**Saccharomyces cerevisiae DAD3 DASH complex subunit DAD3 [P69850]**

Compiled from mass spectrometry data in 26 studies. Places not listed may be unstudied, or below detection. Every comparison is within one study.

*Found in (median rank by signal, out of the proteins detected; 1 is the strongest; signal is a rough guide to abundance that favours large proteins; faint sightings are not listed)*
- colonies [no. 1100 of 2500 (1 study)]
- cultured cells [no. 1700 of 3600 (23 studies, middle half 1300 to 2200)]

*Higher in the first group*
- Saccharomyces cerevisiae cells grown in synthetic complete glucose medium; ups1Δ vs wild type: 1.6-fold (n=4)

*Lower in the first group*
- wild-type Saccharomyces cerevisiae cells grown in SCD medium; tunicamycin (4 h) vs untreated: 1.5-fold (n=4)